Polar metabolites in the thymus of 3-month-old female C57BL/6N mice

The thymus is where T cells mature, and in young adult mice it is still large and full of dividing thymocytes, though it has already begun the shrinkage that continues with age. Whole thymi from female C57BL/6NCrl mice were snap-frozen, extracted in methanol–water and measured with a targeted negative-mode LC-MS/MS panel of known polar metabolites.

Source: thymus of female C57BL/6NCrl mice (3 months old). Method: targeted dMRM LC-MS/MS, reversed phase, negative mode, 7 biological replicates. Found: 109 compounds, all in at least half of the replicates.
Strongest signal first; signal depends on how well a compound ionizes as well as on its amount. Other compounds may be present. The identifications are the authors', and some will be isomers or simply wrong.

Malic acid
Glutathione
AMP or dGMP
UDP-glucose or UDP-galactose
Glutamic acid
Aspartic acid
Taurine
UMP
Glutathione disulfide
Succinic acid
Citric acid or Isocitric acid
Glycerol 3-phosphate
Phosphoethanolamine
UDP-N-acetylglucosamine
dGTP or ATP
NAD+
CMP
UTP
Citramalic acid or 2-Hydroxyglutaric acid
Lactic acid
Pantothenic acid
dGDP or ADP
Uric acid
Phenylalanine
dTTP
N-Acetylglucosamine 6-phosphate or N-Acetylglucosamine 1-phosphate
3-Hydroxybutyric acid
Sedoheptulose 7-phosphate
Tryptophan
UDP
CDP
Uridine
Creatine
Aconitic acid
dTDP
ITP
2-Aminoadipic acid
Xanthine
Tyrosine
Glucose 1-phosphate or Glucose 6-phosphate or Fructose 6-phosphate
Methionine
2-Phosphoglyceric acid
Phosphoenolpyruvic acid
Malonic acid
Hypoxanthine
Carnitine
dCMP
Glutamine
cAMP
CTP
Deoxyribose 5-phosphate
Threonine
IDP
Serine
Adenylosuccinic acid
Dihydroxyacetone phosphate
dAMP
dATP
Carbamoylaspartic acid
Phosphoserine
Homocitric acid
Quinolinic acid
5'-Methylthioadenosine
4-Hydroxyglutamic acid
Ketoleucine
Itaconic acid
Coenzyme A
Sphinganine
Adipic acid or Methylglutaric acid or 2,2-Dimethylsuccinic acid
dADP
Fructose 1,6-bisphosphate
gamma-Glutamylcysteine
Salicylic acid
Mannose or Sorbose
Galactonic acid or Gluconic acid
Asparagine
Ribose 5-phosphate or Xylulose 5-phosphate or Arabinose 5-phosphate
Uracil
dCTP
GDP
Guanine
Adenine
Histidine
GTP
Xanthosine
Citrulline
Pyruvic acid
NADP+
Allantoin
S-Adenosylhomocysteine
Cystathionine
trans-4-Hydroxyproline
NADH
Deoxyuridine
Argininosuccinic acid
Maleic acid
Proline
Pyridoxal 5'-phosphate
Kynurenine
Arginine
2-Deoxyribose
FAD
Leucine or Isoleucine
Thymine
Dihydroorotic acid
Nicotinic acid mononucleotide
dUTP
NADPH
Phosphocreatine

Nucleotides and their sugar conjugates (AMP or dGMP, UDP-glucose, UMP, UTP, UDP-N-acetylglucosamine) rank high, and the DNA precursors dTTP and dTDP are also detected, in keeping with a tissue full of proliferating cells. Intensities in this targeted method depend on each compound's ionization, so ranks between metabolites are approximate.